## IFNγ+LPS-polarised versus IL-4-polarised human iPSC-derived macrophages

Macrophages made from human induced pluripotent stem cells were polarised for 48 hours in two opposite directions. One set received interferon-gamma plus lipopolysaccharide, giving the pro-inflammatory M1 state. The other set received interleukin-4, giving the alternatively activated M2 state. The comparison sets the two extremes of macrophage activation directly against each other.

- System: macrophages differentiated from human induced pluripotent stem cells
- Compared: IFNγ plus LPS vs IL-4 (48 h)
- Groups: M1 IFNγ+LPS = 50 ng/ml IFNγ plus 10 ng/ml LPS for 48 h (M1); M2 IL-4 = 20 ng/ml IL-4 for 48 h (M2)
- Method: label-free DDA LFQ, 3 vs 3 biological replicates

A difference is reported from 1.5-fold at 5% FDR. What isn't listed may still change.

Of 2862 proteins compared, 212 were higher and 130 lower in “M1 IFNγ+LPS” than in “M2 IL-4”.

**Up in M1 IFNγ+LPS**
gene	protein_id	protein_name	factor	replicates_agreeing
NFKB2	Q00653	Nuclear factor NF-kappa-B p100 subunit	130x	3/3
NUB1	Q9Y5A7	NEDD8 ultimate buster 1	87x	3/3
NCF1/NCF1B/NCF1C	P14598	Neutrophil cytosol factor 1	75x	3/3
TAP1	Q03518	Antigen peptide transporter 1	67x	3/3
TRAF1	Q13077	TNF receptor-associated factor 1	55x	3/3
TAP2	Q03519	Antigen peptide transporter 2	40x	3/3
HLA-DRB1	P01911	HLA class II histocompatibility antigen, DRB1 beta chain	22x	3/3
CD40	P25942	Tumor necrosis factor receptor superfamily member 5	17x	3/3
DOCK4	Q8N1I0	Dedicator of cytokinesis protein 4	16x	3/3
MX1	P20591	Interferon-induced GTP-binding protein Mx1	15x	3/3
FCGR1A/FCGR1BP	P12314	High affinity immunoglobulin gamma Fc receptor I	13x	3/3
WARS1	P23381	Tryptophan--tRNA ligase, cytoplasmic	12x	3/3
TRIP10	Q15642	Cdc42-interacting protein 4	9.8x	3/3
TRAFD1	O14545	TRAF-type zinc finger domain-containing protein 1	9.7x	3/3
NMES1	Q9C002	Normal mucosa of esophagus-specific gene 1 protein	8.1x	3/3
HLA-A	P04439	HLA class I histocompatibility antigen, A alpha chain	7.6x	3/3
KYNU	Q16719	Kynureninase	7x	3/3
NRP2	O60462	Neuropilin-2	7x	3/3
HCK	P08631	Tyrosine-protein kinase HCK	6.9x	3/3
REL	Q04864	Proto-oncogene c-Rel	6.6x	3/3
PSTPIP2	Q9H939	Proline-serine-threonine phosphatase-interacting protein 2	6.6x	3/3
STAT1	P42224	Signal transducer and activator of transcription 1-alpha/beta	6.5x	3/3
HLA-B	P01889	HLA class I histocompatibility antigen, B alpha chain	6.4x	3/3
PARP14	Q460N5	Protein mono-ADP-ribosyltransferase PARP14	6.2x	3/3
TAPBP	O15533	Tapasin	6.1x	3/3
TYMP	P19971	Thymidine phosphorylase	6x	3/3
ICAM1	P05362	Intercellular adhesion molecule 1	5.9x	3/3
HLA-C	P10321	HLA class I histocompatibility antigen, C alpha chain	5.9x	3/3
TLR8	Q9NR97	Toll-like receptor 8	5.9x	3/3
STAT2	P52630	Signal transducer and activator of transcription 2	5.9x	3/3
RAB29	O14966	Ras-related protein Rab-7L1	5.9x	3/3
NAMPT	P43490	Nicotinamide phosphoribosyltransferase	5.7x	3/3
EHD1	Q9H4M9	EH domain-containing protein 1	5.4x	3/3
CD44	P16070	CD44 antigen	5.1x	3/3
ACSL1	P33121	Long-chain-fatty-acid--CoA ligase 1	5x	3/3
NFKB1	P19838	Nuclear factor NF-kappa-B p105 subunit	5x	3/3
ADA	P00813	Adenosine deaminase	5x	3/3
PIK3AP1	Q6ZUJ8	Phosphoinositide 3-kinase adapter protein 1	4.9x	3/3
SAMSN1	Q9NSI8	SAM domain-containing protein SAMSN-1	4.9x	3/3
PML	P29590	Protein PML	4.8x	3/3
GK/GK3	P32189	Glycerol kinase	4.4x	3/3
TNFAIP8	O95379	Tumor necrosis factor alpha-induced protein 8	4.3x	3/3
STX11	O75558	Syntaxin-11	4.2x	3/3
SOD2	P04179	Superoxide dismutase [Mn], mitochondrial	4.1x	3/3
PPA1	Q15181	Inorganic pyrophosphatase	4x	3/3
B2M	P61769	Beta-2-microglobulin	3.9x	3/3
TXN	P10599	Thioredoxin	3.7x	3/3
NADK	O95544	NAD kinase	3.7x	3/3
NLRC3	Q7RTR2	NLR family CARD domain-containing protein 3	3.7x	3/3
LYN	P07948	Tyrosine-protein kinase Lyn	3.6x	3/3
RASSF5	Q8WWW0	Ras association domain-containing protein 5	3.6x	3/3
MARCKS	P29966	Myristoylated alanine-rich C-kinase substrate	3.6x	3/3
SQSTM1	Q13501	Sequestosome-1	3.6x	3/3
APOL2	Q9BQE5	Apolipoprotein L2	3.4x	3/3
ISG15	P05161	Ubiquitin-like protein ISG15	3.4x	3/3
PLEK	P08567	Pleckstrin	3.3x	3/3
CASP1	P29466	Caspase-1	3.2x	3/3
IL4I1	Q96RQ9	L-amino-acid oxidase	3.2x	3/3
OAS2	P29728	2'-5'-oligoadenylate synthase 2	3.1x	3/3
SLFN5	Q08AF3	Schlafen family member 5	3.1x	3/3
P2RX7	Q99572	P2X purinoceptor 7	3.1x	3/3
NT5DC1	Q5TFE4	5'-nucleotidase domain-containing protein 1	3.1x	3/3
FSCN1	Q16658	Fascin	3x	3/3
RNF213	Q63HN8	E3 ubiquitin-protein ligase RNF213	3x	3/3
LAP3	P28838	Cytosol aminopeptidase	2.9x	3/3
PSMB10	P40306	Proteasome subunit beta type-10	2.9x	3/3
MVP	Q14764	Major vault protein	2.9x	3/3
PSME2	Q9UL46	Proteasome activator complex subunit 2	2.9x	3/3
GLUL	P15104	Glutamine synthetase	2.8x	3/3
SLC1A4	P43007	Neutral amino acid transporter A	2.7x	3/3
PTPN1	P18031	Tyrosine-protein phosphatase non-receptor type 1	2.7x	3/3
MTHFD2	P13995	Bifunctional methylenetetrahydrofolate dehydrogenase/cyclohydrolase, mitochondrial	2.7x	3/3
STAT5A	P42229	Signal transducer and activator of transcription 5A	2.6x	3/3
PLA2G4A	P47712	Cytosolic phospholipase A2	2.6x	3/3
IREB2	P48200	Iron-responsive element-binding protein 2	2.5x	3/3
SP100	P23497	Nuclear autoantigen Sp-100	2.5x	3/3
MAPRE2	Q15555	Microtubule-associated protein RP/EB family member 2	2.4x	3/3
ALDH2	P05091	Aldehyde dehydrogenase, mitochondrial	2.4x	3/3
CLIC4	Q9Y696	Chloride intracellular channel protein 4	2.4x	3/3
PSMB8	P28062	Proteasome subunit beta type-8	2.4x	3/3
PTPRC	P08575	Receptor-type tyrosine-protein phosphatase C	2.3x	3/3
ACSL4	O60488	Long-chain-fatty-acid--CoA ligase 4	2.3x	3/3
IFI35	P80217	Interferon-induced 35 kDa protein	2.3x	3/3
PARP9	Q8IXQ6	Protein mono-ADP-ribosyltransferase PARP9	2.3x	3/3
KPNA2	P52292	Importin subunit alpha-1	2.3x	3/3
PARP4	Q9UKK3	Protein mono-ADP-ribosyltransferase PARP4	2.3x	3/3
NIBAN1	Q9BZQ8	Protein Niban 1	2.3x	3/3
FNBP1	Q96RU3	Formin-binding protein 1	2.2x	3/3
SERPINB9	P50453	Serpin B9	2.2x	3/3
NMI	Q13287	N-myc-interactor	2.2x	3/3
DMXL2	Q8TDJ6	DmX-like protein 2	2.2x	3/3
SERPINB1	P30740	Leukocyte elastase inhibitor	2.2x	3/3
AMPD3	Q01432	AMP deaminase 3	2.1x	3/3
RALA	P11233	Ras-related protein Ral-A	2.1x	3/3
VAV1	P15498	Proto-oncogene vav	2.1x	3/3
ARHGEF2	Q92974	Rho guanine nucleotide exchange factor 2	2.1x	3/3
UBE2Z	Q9H832	Ubiquitin-conjugating enzyme E2 Z	2x	3/3
MACF1	H3BPE1	Microtubule actin crosslinking factor 1	2x	3/3
GMIP	Q9P107	GEM-interacting protein	2x	3/3
C1QC	P02747	Complement C1q subcomponent subunit C	2x	3/3
MYOF	Q9NZM1	Myoferlin	2x	3/3
PSME1	Q06323	Proteasome activator complex subunit 1	2x	3/3
GIMAP4	Q9NUV9	GTPase IMAP family member 4	1.9x	3/3
STAT3	P40763	Signal transducer and activator of transcription 3	1.9x	3/3
RAB9A	P51151	Ras-related protein Rab-9A	1.9x	3/3
TRIM21	P19474	E3 ubiquitin-protein ligase TRIM21	1.9x	3/3
TGFB1	P01137	Transforming growth factor beta-1 proprotein	1.9x	3/3
OGA	O60502	Protein O-GlcNAcase	1.9x	3/3
EIF2AK2	P19525	Interferon-induced, double-stranded RNA-activated protein kinase	1.8x	3/3
PAK1	Q13153	Serine/threonine-protein kinase PAK 1	1.8x	3/3
CMTM6	Q9NX76	CKLF-like MARVEL transmembrane domain-containing protein 6	1.8x	3/3
CLIP1	P30622	CAP-Gly domain-containing linker protein 1	1.8x	3/3
CCDC50	Q8IVM0	Coiled-coil domain-containing protein 50	1.8x	3/3
LPXN	O60711	Leupaxin	1.8x	3/3
NECTIN2	Q92692	Nectin-2	1.8x	3/3
RHOG	P84095	Rho-related GTP-binding protein RhoG	1.8x	3/3
IRF5	Q13568	Interferon regulatory factor 5	1.8x	3/3
PITPNA	Q00169	Phosphatidylinositol transfer protein alpha isoform	1.8x	3/3
SNAP23	O00161	Synaptosomal-associated protein 23	1.8x	3/3
VAC14	Q08AM6	Protein VAC14 homolog	1.8x	3/3
RAB4B	P61018	Ras-related protein Rab-4B	1.8x	3/3
CUL1	Q13616	Cullin-1	1.8x	3/3
OAS3	Q9Y6K5	2'-5'-oligoadenylate synthase 3	1.7x	3/3
CEP170	Q5SW79	Centrosomal protein of 170 kDa	1.7x	3/3
TNS3	Q68CZ2	Tensin-3	1.7x	3/3
USP15	Q9Y4E8	Ubiquitin carboxyl-terminal hydrolase 15	1.7x	3/3
CXorf38	Q8TB03	Uncharacterized protein CXorf38	1.7x	3/3
KARS1	Q15046	Lysine--tRNA ligase	1.7x	3/3
LACTB	P83111	Serine beta-lactamase-like protein LACTB, mitochondrial	1.7x	3/3
MAP4	P27816	Microtubule-associated protein 4	1.7x	3/3
TMEM109	Q9BVC6	Voltage-gated monoatomic cation channel TMEM109	1.7x	3/3
TARS1	P26639	Threonine--tRNA ligase 1, cytoplasmic	1.7x	3/3
TRIM25	Q14258	E3 ubiquitin/ISG15 ligase TRIM25	1.7x	3/3
MAGED2	Q9UNF1	Melanoma-associated antigen D2	1.7x	3/3
TNC	P24821	Tenascin	1.7x	3/3
RDX	P35241	Radixin	1.7x	3/3
FTH1	P02794	Ferritin heavy chain	1.7x	3/3
DIAPH2	O60879	Protein diaphanous homolog 2	1.7x	3/3
RTN1	Q16799	Reticulon-1	1.6x	3/3
KPNB1	Q14974	Importin subunit beta-1	1.6x	3/3
DYNC1LI1	Q9Y6G9	Cytoplasmic dynein 1 light intermediate chain 1	1.6x	3/3
GYS1	P13807	Glycogen [starch] synthase, muscle	1.6x	3/3
DNAJA1	P31689	DnaJ homolog subfamily A member 1	1.6x	3/3
ATG3	Q9NT62	Ubiquitin-like-conjugating enzyme ATG3	1.6x	3/3
EPB41L3	Q9Y2J2	Band 4.1-like protein 3	1.6x	3/3
ME1	P48163	NADP-dependent malic enzyme	1.6x	3/3
ITGAL	P20701	Integrin alpha-L	1.6x	3/3
FERMT2	Q96AC1	Fermitin family homolog 2	1.6x	3/3
DNPEP	Q9ULA0	Aspartyl aminopeptidase	1.6x	3/3
RELA	Q04206	Transcription factor p65	1.6x	3/3
RAB18	Q9NP72	Ras-related protein Rab-18	1.6x	3/3
VPS33B	Q9H267	Vacuolar protein sorting-associated protein 33B	1.6x	3/3
CTSS	P25774	Cathepsin S	1.6x	3/3
CARM1	Q86X55	Histone-arginine methyltransferase CARM1	1.6x	3/3
CTNND1	O60716	Catenin delta-1	1.6x	3/3
OAS1	P00973	2'-5'-oligoadenylate synthase 1	1.6x	3/3
ARL6IP5	O75915	PRA1 family protein 3	1.6x	3/3
IFI16	Q16666	Gamma-interferon-inducible protein 16	1.6x	3/3
FMNL1	O95466	Formin-like protein 1	1.6x	3/3
UBR4	Q5T4S7	E3 ubiquitin-protein ligase UBR4	1.6x	3/3
FXR1	P51114	RNA-binding protein FXR1	1.5x	3/3
RAB12	Q6IQ22	Ras-related protein Rab-12	1.5x	3/3
TRIP4	Q15650	Activating signal cointegrator 1	1.5x	3/3
LSM12	Q3MHD2	Protein LSM12	1.5x	2/2
PTPRJ	Q12913	Receptor-type tyrosine-protein phosphatase eta	1.5x	3/3
STX12	Q86Y82	Syntaxin-12	1.5x	3/3
PSMA3	P25788	Proteasome subunit alpha type-3	1.5x	3/3
RAB5A	P20339	Ras-related protein Rab-5A	1.5x	3/3
ELMO2	Q96JJ3	Engulfment and cell motility protein 2	1.5x	3/3
EEF1A1/EEF1A1P5	P68104	Elongation factor 1-alpha 1	1.5x	3/3
STK4	Q13043	Serine/threonine-protein kinase 4	1.5x	3/3
ECPAS	Q5VYK3	Proteasome adapter and scaffold protein ECM29	1.5x	3/3
RAB13	P51153	Ras-related protein Rab-13	1.5x	3/3
RAB10	P61026	Ras-related protein Rab-10	1.5x	3/3
PDCD5	O14737	Programmed cell death protein 5	1.5x	3/3
PSMB4	P28070	Proteasome subunit beta type-4	1.5x	3/3

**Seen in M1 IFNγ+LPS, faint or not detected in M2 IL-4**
symbol	accession	protein_name	replicates_detected
IDO1	P14902	Indoleamine 2,3-dioxygenase 1	3/3
GBP1	P32455	Guanylate-binding protein 1	3/3
GBP2	P32456	Guanylate-binding protein 2	3/3
LRRK1	Q38SD2	Leucine-rich repeat serine/threonine-protein kinase 1	3/3
GBP5	Q96PP8	Guanylate-binding protein 5	3/3
CD274	Q9NZQ7	Programmed cell death 1 ligand 1	3/3
HLA-DRA	P01903	HLA class II histocompatibility antigen, DR alpha chain	3/3
MYO1G	B0I1T2	Unconventional myosin-Ig	3/3
CALHM6	Q5R3K3	Calcium homeostasis modulator protein 6	3/3
SLAMF7	Q9NQ25	SLAM family member 7	3/3
IFIT3	O14879	Interferon-induced protein with tetratricopeptide repeats 3	3/3
IL1B	P01584	Interleukin-1 beta	3/3
APOL3	O95236	Apolipoprotein L3	3/3
CYRIA	Q9H0Q0	CYFIP-related Rac1 interactor A	3/3
LILRB2	Q8N423	Leukocyte immunoglobulin-like receptor subfamily B member 2	3/3
ISG20	Q96AZ6	Interferon-stimulated gene 20 kDa protein	3/3
GBP4	Q96PP9	Guanylate-binding protein 4	3/3
IFIT2	P09913	Interferon-induced protein with tetratricopeptide repeats 2	3/3
CEP135	Q66GS9	Centrosomal protein of 135 kDa	3/3
CXCL10	P02778	C-X-C motif chemokine 10	3/3
GCH1	P30793	GTP cyclohydrolase 1	3/3
EBI3	Q14213	Interleukin-27 subunit beta	3/3
CD38	P28907	ADP-ribosyl cyclase/cyclic ADP-ribose hydrolase 1	3/3
IFIH1	Q9BYX4	Interferon-induced helicase C domain-containing protein 1	3/3
SLC2A6	Q9UGQ3	Solute carrier family 2, facilitated glucose transporter member 6	3/3
FBXO6	Q9NRD1	F-box only protein 6	3/3
HLA-F	P30511	HLA class I histocompatibility antigen, alpha chain F	3/3
HLA-DQA1	P01909	HLA class II histocompatibility antigen, DQ alpha 1 chain	3/3
CYB5A	P00167	Cytochrome b5	3/3
IRF8	Q02556	Interferon regulatory factor 8	3/3
LY75	O60449	Lymphocyte antigen 75	3/3
RIPK2	O43353	Receptor-interacting serine/threonine-protein kinase 2	3/3
GTPBP1	O00178	GTP-binding protein 1	3/3
GIMAP5	Q96F15	GTPase IMAP family member 5	3/3
CC2D1A	Q6P1N0	Coiled-coil and C2 domain-containing protein 1A	3/3
ANKRD22	Q5VYY1	Ankyrin repeat domain-containing protein 22	3/3

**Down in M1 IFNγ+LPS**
gene_name	accession	description	factor	replicates_agreeing
ACP5	P13686	Tartrate-resistant acid phosphatase type 5	16x	3/3
TGM2	P21980	Protein-glutamine gamma-glutamyltransferase 2	8.7x	3/3
PCM1	Q15154	Pericentriolar material 1 protein	8.6x	3/3
FABP4	P15090	Fatty acid-binding protein, adipocyte	7.4x	3/3
CRABP2	P29373	Cellular retinoic acid-binding protein 2	6.7x	3/3
MATK	P42679	Megakaryocyte-associated tyrosine-protein kinase	5.2x	3/3
ALDH1A2	O94788	Retinal dehydrogenase 2	5.2x	3/3
EPB41L1	Q9H4G0	Band 4.1-like protein 1	4.8x	3/3
MAOA	P21397	Amine oxidase [flavin-containing] A	4.8x	3/3
WFS1	O76024	Wolframin	4.1x	3/3
DAB2	P98082	Disabled homolog 2	3.9x	3/3
APBB1IP	Q7Z5R6	Amyloid beta A4 precursor protein-binding family B member 1-interacting protein	3.8x	3/3
COL3A1	P02461	Collagen alpha-1(III) chain	3.8x	3/3
ITGAM	P11215	Integrin alpha-M	3.5x	3/3
MAN2A1	Q16706	Alpha-mannosidase 2	3.4x	3/3
FN1	P02751	Fibronectin	3.2x	3/3
PLD3	Q8IV08	5'-3' exonuclease PLD3	3.1x	3/3
MAN1A1	P33908	Mannosyl-oligosaccharide 1,2-alpha-mannosidase IA	3.1x	3/3
CD300A	Q9UGN4	CMRF35-like molecule 8	2.9x	2/2
NRP1	O14786	Neuropilin-1	2.9x	3/3
SEPTIN3	Q9UH03	Neuronal-specific septin-3	2.9x	2/2
SCARB1	Q8WTV0	Scavenger receptor class B member 1	2.9x	3/3
SERINC1	Q9NRX5	Serine incorporator 1	2.8x	3/3
LPL	P06858	Lipoprotein lipase	2.8x	3/3
MGAT1	P26572	Alpha-1,3-mannosyl-glycoprotein 2-beta-N-acetylglucosaminyltransferase	2.8x	3/3
LIPA	P38571	Lysosomal acid lipase/cholesteryl ester hydrolase	2.7x	3/3
TM9SF2	Q99805	Transmembrane 9 superfamily member 2	2.7x	2/2
CD276	Q5ZPR3	CD276 antigen	2.7x	3/3
DHRS11	Q6UWP2	Dehydrogenase/reductase SDR family member 11	2.6x	3/3
UBE2J1	Q9Y385	Ubiquitin-conjugating enzyme E2 J1	2.6x	2/2
TAX1BP3	O14907	Tax1-binding protein 3	2.6x	3/3
GALNT12	Q8IXK2	Polypeptide N-acetylgalactosaminyltransferase 12	2.5x	3/3
PTGS1	P23219	Prostaglandin G/H synthase 1	2.5x	3/3
PPT1	P50897	Palmitoyl-protein thioesterase 1	2.5x	3/3
EPS8	Q12929	Epidermal growth factor receptor kinase substrate 8	2.5x	3/3
PICALM	Q13492	Phosphatidylinositol-binding clathrin assembly protein	2.4x	3/3
SPARC	P09486	SPARC	2.4x	3/3
PRPS1	P60891	Ribose-phosphate pyrophosphokinase 1	2.3x	3/3
ITGB2	P05107	Integrin beta-2	2.3x	3/3
IL1RN	P18510	Interleukin-1 receptor antagonist protein	2.3x	2/2
LRP1	Q07954	Prolow-density lipoprotein receptor-related protein 1	2.2x	3/3
DOP1B	Q9Y3R5	Protein DOP1B	2.1x	3/3
CD36	P16671	Platelet glycoprotein 4	2.1x	3/3
TGOLN2	O43493	Trans-Golgi network integral membrane protein 2	2.1x	3/3
PFKP	Q01813	ATP-dependent 6-phosphofructokinase, platelet type	2.1x	3/3
ADAM10	O14672	Disintegrin and metalloproteinase domain-containing protein 10	2.1x	3/3
DHRS9	Q9BPW9	Dehydrogenase/reductase SDR family member 9	2.1x	3/3
PIP4P2	Q8N4L2	Type 2 phosphatidylinositol 4,5-bisphosphate 4-phosphatase	2.1x	2/2
SLC4A7	Q9Y6M7	Sodium bicarbonate cotransporter 3	2x	3/3
MSR1	P21757	Macrophage scavenger receptor types I and II	2x	3/3
CA2	P00918	Carbonic anhydrase 2	2x	3/3
P3H1	Q32P28	Prolyl 3-hydroxylase 1	2x	3/3
CALU	O43852	Calumenin	2x	3/3
APOE	P02649	Apolipoprotein E	1.9x	3/3
VCL	P18206	Vinculin	1.9x	3/3
ITGB5	P18084	Integrin beta-5	1.9x	3/3
TIMMDC1	Q9NPL8	Complex I assembly factor TIMMDC1, mitochondrial	1.9x	3/3
PIK3CG	P48736	Phosphatidylinositol 4,5-bisphosphate 3-kinase catalytic subunit gamma isoform	1.9x	3/3
SLC27A3	Q5K4L6	Long-chain fatty acid transport protein 3	1.9x	3/3
PLIN3	O60664	Perilipin-3	1.9x	3/3
NIBAN2	Q96TA1	Protein Niban 2	1.8x	3/3
PLCB2	Q00722	1-phosphatidylinositol 4,5-bisphosphate phosphodiesterase beta-2	1.8x	3/3
MAPK13	O15264	Mitogen-activated protein kinase 13	1.8x	3/3
ABCF3	Q9NUQ8	ATP-binding cassette sub-family F member 3	1.8x	3/3
LRPAP1	P30533	Alpha-2-macroglobulin receptor-associated protein	1.8x	3/3
CBR3	O75828	Carbonyl reductase [NADPH] 3	1.8x	3/3
MDH1	P40925	Malate dehydrogenase, cytoplasmic	1.8x	3/3
FKBP10	Q96AY3	Peptidyl-prolyl cis-trans isomerase FKBP10	1.8x	3/3
CTSD	P07339	Cathepsin D	1.8x	3/3
PARP1	P09874	Poly [ADP-ribose] polymerase 1	1.8x	3/3
PLS3	P13797	Plastin-3	1.8x	3/3
SERPINH1	P50454	Serpin H1	1.8x	3/3
ANXA11	P50995	Annexin A11	1.8x	3/3
GNAQ	P50148	Guanine nucleotide-binding protein G(q) subunit alpha	1.8x	3/3
REEP5	Q00765	Receptor expression-enhancing protein 5	1.8x	3/3
P4HA2	O15460	Prolyl 4-hydroxylase subunit alpha-2	1.8x	3/3
CAT	P04040	Catalase	1.8x	3/3
SNX8	Q9Y5X2	Sorting nexin-8	1.8x	3/3
ENG	P17813	Endoglin	1.7x	2/2
PLOD1	Q02809	Procollagen-lysine,2-oxoglutarate 5-dioxygenase 1	1.7x	3/3
GRN	P28799	Progranulin	1.7x	3/3
SH3BGRL3	Q9H299	SH3 domain-binding glutamic acid-rich-like protein 3	1.7x	3/3
CAMK1	Q14012	Calcium/calmodulin-dependent protein kinase type 1	1.7x	3/3
EPB41L2	O43491	Band 4.1-like protein 2	1.7x	3/3
FKBP1A	P62942	Peptidyl-prolyl cis-trans isomerase FKBP1A	1.7x	3/3
CHD4	Q14839	Chromodomain-helicase-DNA-binding protein 4	1.7x	3/3
SHPK	Q9UHJ6	Sedoheptulokinase	1.7x	3/3
RPS4Y1	P22090	Small ribosomal subunit protein eS4, Y isoform 1	1.7x	3/3
PECAM1	P16284	Platelet endothelial cell adhesion molecule	1.7x	3/3
OXR1	Q8N573	Oxidation resistance protein 1	1.7x	3/3
CYP51A1	Q16850	Lanosterol 14-alpha demethylase	1.6x	3/3
SPATS2L	Q9NUQ6	SPATS2-like protein	1.6x	3/3
NPC2	P61916	NPC intracellular cholesterol transporter 2	1.6x	3/3
CRTAP	O75718	Cartilage-associated protein	1.6x	2/2
HSD17B11	Q8NBQ5	Estradiol 17-beta-dehydrogenase 11	1.6x	3/3
SNX3	O60493	Sorting nexin-3	1.6x	3/3
ASAH1	Q13510	Acid ceramidase	1.6x	3/3
KIAA0930	Q6ICG6	Uncharacterized protein KIAA0930	1.6x	3/3
PLA2G15	Q8NCC3	Lysosomal phospholipase A and acyltransferase	1.6x	3/3
CALD1	Q05682	Caldesmon	1.6x	2/2
MYADM	Q96S97	Myeloid-associated differentiation marker	1.6x	3/3
HPCAL1/HPCA	P37235	Hippocalcin-like protein 1	1.6x	3/3
TPD52L2	O43399	Tumor protein D54	1.6x	3/3
SLC25A10	Q9UBX3	Mitochondrial dicarboxylate carrier	1.6x	3/3
ARHGAP18	Q8N392	Rho GTPase-activating protein 18	1.6x	3/3
SNX18	Q96RF0	Sorting nexin-18	1.6x	3/3
ALG5	Q9Y673	Dolichyl-phosphate beta-glucosyltransferase	1.6x	3/3
DHX30	Q7L2E3	ATP-dependent RNA helicase DHX30	1.5x	3/3
DYSF	O75923	Dysferlin	1.5x	3/3
RAB11FIP1	Q6WKZ4	Rab11 family-interacting protein 1	1.5x	3/3
GTF2I	P78347	General transcription factor II-I	1.5x	3/3
RNF13	O43567	E3 ubiquitin-protein ligase RNF13	1.5x	3/3
GLG1	Q92896	Golgi apparatus protein 1	1.5x	3/3
TIGAR	Q9NQ88	Fructose-2,6-bisphosphatase TIGAR	1.5x	3/3
ITGB1	P05556	Integrin beta-1	1.5x	3/3

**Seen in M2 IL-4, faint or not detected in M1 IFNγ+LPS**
gene	protein_id	protein_name	replicates_detected
ALOX15	P16050	Polyunsaturated fatty acid lipoxygenase ALOX15	3/3
TMT1A	Q9H8H3	Thiol S-methyltransferase TMT1A	3/3
CYTH4	Q9UIA0	Cytohesin-4	3/3
DBN1	Q16643	Drebrin	3/3
PPFIBP1	Q86W92	Liprin-beta-1	3/3
SORT1	Q99523	Sortilin	3/3
SPINT1	O43278	Kunitz-type protease inhibitor 1	3/3
SDF4	Q9BRK5	45 kDa calcium-binding protein	3/3
PLXDC2	Q6UX71	Plexin domain-containing protein 2	3/3
TRNP1	Q6NT89	TMF-regulated nuclear protein 1	3/3
TREM2	Q9NZC2	Triggering receptor expressed on myeloid cells 2	3/3
SCIMP	Q6UWF3	SLP adapter and CSK-interacting membrane protein	3/3
FGL2	Q14314	Fibroleukin	3/3
CTNNAL1	Q9UBT7	Alpha-catulin	3/3
NDUFA4	O00483	Cytochrome c oxidase subunit NDUFA4	3/3

The M1 side is marked by interferon and NF-kappa-B targets: TAP1 and TAP2, HLA molecules, GBPs, CD40, the PD-1 ligand CD274 (PD-L1) and IL-1 beta, with IDO1 detected only in M1 cells. Higher in the IL-4-treated cells are ALOX15, detected only there, along with transglutaminase 2, FABP4, ALDH1A2, CRABP2 and lipid-uptake proteins such as SCARB1 and lipoprotein lipase. All replicates were derived from one iPSC line from a single donor.